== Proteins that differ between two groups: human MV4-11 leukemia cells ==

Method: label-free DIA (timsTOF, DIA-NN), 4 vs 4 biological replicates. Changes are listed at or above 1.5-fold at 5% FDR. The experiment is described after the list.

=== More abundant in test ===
Cellular tumor antigen p53 (TP53): 4.6-fold.

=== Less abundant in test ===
Bromodomain-containing protein 4 (BRD4): 5.7-fold; UAP56-interacting factor (FYTTD1): 2.8-fold; Interferon regulatory factor 9 (IRF9): 2.5-fold; Tumor necrosis factor ligand superfamily member 9 (TNFSF9): 2.4-fold; Protein fem-1 homolog B (FEM1B): 2-fold; G2/mitotic-specific cyclin-B1 (CCNB1): 1.9-fold; Ribosome biogenesis protein NOP53 (NOP53): 1.9-fold; DNA-directed RNA polymerase II subunit RPB1 (POLR2A): 1.8-fold; Pre-mRNA-splicing factor SYF2 (SYF2): 1.8-fold; Ribosome biogenesis protein NSA2 homolog (NSA2): 1.8-fold; Coiled-coil domain-containing protein 137 (CCDC137): 1.8-fold; Ligand-dependent nuclear receptor-interacting factor 1 (LRIF1): 1.8-fold; Zinc finger protein 254 (ZNF254): 1.7-fold; Active regulator of SIRT1 (RPS19BP1): 1.7-fold; Endonuclease G, mitochondrial (ENDOG): 1.6-fold; Geminin (GMNN): 1.6-fold; Rac GTPase-activating protein 1 (RACGAP1): 1.6-fold; Ribosomal protein uL30-like (RPL7L1): 1.6-fold; Probable U3 small nucleolar RNA-associated protein 11 (UTP11): 1.5-fold; Chromatin target of PRMT1 protein (CHTOP): 1.5-fold; Serine/threonine-protein kinase PLK1 (PLK1): 1.5-fold; Dual specificity protein kinase TTK (TTK): 1.5-fold.

What differed: PROTAC 43 (100 nM, 5 h) vs DMSO. MV4-11 acute myeloid leukemia cells in serum-free medium were exposed to 100 nM PROTAC 43 for 5 hours, after which DMSO was added for 2 more hours, and compared with cells given vehicle only. PROTAC 43 directs BRD4 to a ubiquitin ligase for proteasomal destruction. BRD4 is a BET-family reader of acetylated chromatin that supports transcription of many growth genes.

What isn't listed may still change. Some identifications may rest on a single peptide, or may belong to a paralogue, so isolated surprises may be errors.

BRD4 falls about sixfold, while p53 rises roughly 4.6-fold. Several mitotic regulators, including cyclin B1, PLK1, TTK and RACGAP1, decrease modestly, along with RNA polymerase II and some ribosome-biogenesis factors.